## Ndufa4l2, NADH dehydrogenase [ubiquinone] 1 alpha subcomplex subunit 4-like 2 in Mus musculus [Q4FZG9]

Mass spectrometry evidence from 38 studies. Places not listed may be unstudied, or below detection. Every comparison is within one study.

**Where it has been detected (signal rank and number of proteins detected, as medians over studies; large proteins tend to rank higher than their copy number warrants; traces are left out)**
• tendon: no. 1300 of 3600 (1 study)
• tenocytes: no. 1800 of 6200 (1 study)
• skin: no. 1800 of 5400 (2 studies, 1100 to 2500)
• glomeruli: no. 2500 of 9700 (1 study)
• hepatocytes: no. 2300 of 6600 (3 studies, 1000 to 3300)
• heart: no. 2200 of 5900 (6 studies, 180 to 4200)
• back skin: no. 1800 of 3600 (1 study)
• brain endothelial cells: no. 2400 of 6400 (2 studies, 2300 to 2500)
• superior mesenteric artery: no. 1600 of 2400 (1 study)
• paw skin: no. 2800 of 6900 (2 studies, 2300 to 3300)
• skin fibroblasts: no. 2500 of 5400 (1 study)
• glomerulus: no. 2700 of 6200 (4 studies, 1600 to 4700)
• cardiomyocytes: no. 2800 of 5500 (1 study)
• mesangial cells: no. 2400 of 3500 (1 study)
• primary hepatocytes: no. 2900 of 4900 (2 studies)
• CGR8 cells: no. 3400 of 6000 (1 study)
• skeletal muscle: no. 3800 of 7500 (2 studies, 3400 to 4300)
• cardiac outflow tract: no. 3600 of 6200 (1 study)
• forebrain: no. 4400 of 7600 (1 study)
• pluripotent stem cells: no. 4500 of 7000 (1 study)
• brown adipose tissue: no. 5100 of 7900 (1 study)
• subcutaneous adipose tissue: no. 5500 of 8700 (1 study)
• kidney glomerulus: no. 5600 of 8800 (1 study)
• visceral adipose tissue: no. 5800 of 8700 (1 study)

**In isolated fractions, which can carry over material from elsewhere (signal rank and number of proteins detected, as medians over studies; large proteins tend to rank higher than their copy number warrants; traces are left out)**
• brain microvessels, microvascular fragments: no. 1200 of 9100 (1 study)
• tail tendon, soluble fraction: no. 620 of 2600 (1 study)

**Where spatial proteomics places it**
• mitochondrion: E14TG2a cells

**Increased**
• Mtch2 siRNA knockdown vs control siRNA — mitochondria isolated from immortalized mouse brown adipocytes differentiated in culture — 1.9× (n=4)
• Lrrc58 siRNA B vs scramble siRNA — primary hepatocytes isolated from mouse liver, cultured — 1.5× (n=5)
• 24 h 2D culture of primary hepatocytes vs whole liver — primary hepatocytes isolated from liver of adult male C57BL/6NTac mice and 2D-cultured vs liver of adult male C57BL/6NTac mice — quantified only in Cultured 24 h (n=8)

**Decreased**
• Ssbp1 knockout vs control — ultrapure mitochondria isolated from hearts of 17-week-old mice — 1.8× (n=5)
• 14-week-old vs 4-week-old females — paw skin (dermis and epidermis) of C57BL/6J mice — 1.9× (n=4)
• 4 weeks vs 1 week of age — spleen of C57BL/6J mice — 1.8× (n=10)

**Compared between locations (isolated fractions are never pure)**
• brain capillary fraction vs whole brain lysate — Mus musculus — 10× higher (n=4)
• isolated brain endothelial cells vs full brain tissue — Mus musculus — quantified only in Brain endothelial cells (n=4)
• mesangial cells vs endothelial cells — Mus musculus — quantified only in mesangial (n=5)
• tendon vs central muscle — soleus muscle of mice, dissected into parts — quantified only in tendon (n=4)
• tendon vs muscle-tendon junction — soleus muscle of mice, dissected into parts — quantified only in tendon (n=4)